# FBLN2 – Uncharacterized protein, Sus scrofa

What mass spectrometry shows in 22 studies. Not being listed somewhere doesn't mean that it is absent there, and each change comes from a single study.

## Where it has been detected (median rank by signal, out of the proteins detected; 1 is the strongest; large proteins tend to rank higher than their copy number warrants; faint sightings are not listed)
breast  no. 320 of 2200 (1 study)
artery  no. 330 of 2100 (1 study)
glomerulus  no. 290 of 1400 (1 study)
cerebrospinal fluid  no. 220 of 740 (1 study)
blood plasma  no. 470 of 1000 (1 study)
small intestine submucosa  no. 650 of 1300 (1 study)
left atrium  no. 1800 of 5200 (1 study)
endometrium  no. 2000 of 5100 (1 study)
right atrium  no. 2100 of 5200 (1 study)
anterior pituitary cells  no. 2400 of 6400 (1 study)
lung lower lobe  no. 1700 of 3200 (1 study)
fermented sausage (Sus scrofa with Lactococcus lactis)  no. 1300 of 1900 (1 study)
longissimus dorsi muscle  no. 2100 of 5100 (1 study)
lung upper lobe  no. 1700 of 2900 (1 study)
lung  no. 2500 of 6100 (1 study)
right ventricle  no. 2400 of 5000 (1 study)
liver  no. 2500 of 5600 (1 study)
lung  no. 2400 of 4600 (1 study)
skeletal muscle  no. 2000 of 3000 (1 study)
kidney  no. 2100 of 3300 (1 study)
left ventricle  no. 2500 of 5000 (1 study)
heart left ventricle  no. 2300 of 3500 (1 study)
caudate nucleus  no. 3500 of 5100 (1 study)
pancreas  no. 4200 of 6500 (2 studies, 4100 to 4400)

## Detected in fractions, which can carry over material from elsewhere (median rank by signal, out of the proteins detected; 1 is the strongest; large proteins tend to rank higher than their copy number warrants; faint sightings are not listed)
milk, extracellular vesicles  no. 65 of 280 (1 study)
breast, decellularized extracellular matrix  no. 150 of 1300 (1 study)
heart, extracellular matrix  no. 120 of 530 (1 study)
artery, decellularized extracellular matrix  no. 640 of 2400 (1 study)

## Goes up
360 days vs 60 days of age, in backfat of Ningxiang barrow pigs: 1.4-fold (n=3)
Duchenne muscular dystrophy model (DMD exon 52 deletion) vs wild type, in skeletal muscle (tibialis cranialis) of 3.5-month-old pigs: 2-fold (n=3)

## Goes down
born to hyperglycemic mothers vs born to normoglycemic mothers, in liver of 3-day-old wild-type piglets: 1.5-fold (n=9)